Glycine max LOC100799124 – RRM domain-containing protein

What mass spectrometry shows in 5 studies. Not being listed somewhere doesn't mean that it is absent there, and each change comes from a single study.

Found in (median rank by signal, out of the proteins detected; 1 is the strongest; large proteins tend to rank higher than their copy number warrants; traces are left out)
seed — rank 740 of 3500 (1 study)
root — rank 920 of 5500 (1 study)
leaf — rank 1100 of 4500 (2 studies, 890 to 1200)
radicle — rank 1200 of 3100 (1 study)